# Triticum aestivum LOC123077627 – Phospholipase D [A0A3B6GQ57]

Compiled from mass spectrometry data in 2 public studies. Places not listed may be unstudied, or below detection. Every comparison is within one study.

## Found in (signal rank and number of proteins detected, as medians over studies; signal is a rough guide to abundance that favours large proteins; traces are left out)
leaf | no. 800 of 4100 (1 study)
root | no. 1400 of 6100 (1 study)

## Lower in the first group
drought (20% PEG-6000, 8 days) vs control, in leaves of hydroponically grown wheat seedlings (cultivar Leningradskaya 6): 1.3-fold (n=3)